# MXAN_5976 – Putative serine/threonine protein kinase, Myxococcus xanthus [Q1CZR2]

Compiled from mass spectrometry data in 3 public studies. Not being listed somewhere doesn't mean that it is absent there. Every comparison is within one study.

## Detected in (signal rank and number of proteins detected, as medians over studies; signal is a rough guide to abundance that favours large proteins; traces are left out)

- cultured cells — #2300 of 4300 (3 studies, 1300 to 2700)

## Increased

- ddiA deletion vs wild type [exponentially growing suspension cultures of Myxococcus xanthus DK1622 in CTT medium]: 2.2x (n=4)
- ddiA deletion vs wild type, both treated with mitomycin C for 5 h [exponentially growing suspension cultures of Myxococcus xanthus DK1622 in CTT medium]: 1.9x (n=4)